**NOP56 – NOP56 ribonucleoprotein, Chlorocebus sabaeus**

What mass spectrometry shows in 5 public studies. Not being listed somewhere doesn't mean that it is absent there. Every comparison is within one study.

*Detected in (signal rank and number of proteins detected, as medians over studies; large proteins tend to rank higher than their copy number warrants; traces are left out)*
- COS-7 cells: #490 of 7900 (1 study)
- Vero E6 cells (Chlorocebus sabaeus with Severe acute respiratory syndrome coronavirus 2): #400 of 4300 (4 studies, 280 to 870)
- Vero E6 cells: #450 of 5100 (2 studies, 330 to 560)